**2-Ethylhydracrylic acid**

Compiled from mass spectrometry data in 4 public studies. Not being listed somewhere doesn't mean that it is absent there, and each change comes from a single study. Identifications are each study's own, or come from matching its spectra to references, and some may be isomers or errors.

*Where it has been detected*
- blood serum (Homo sapiens)  1 study
- IMR-90 cells (Homo sapiens)  1 study
- clear cell renal cell carcinoma (Homo sapiens)  1 study
- kidney (Homo sapiens)  1 study
- cerebrospinal fluid (Rattus norvegicus)  1 study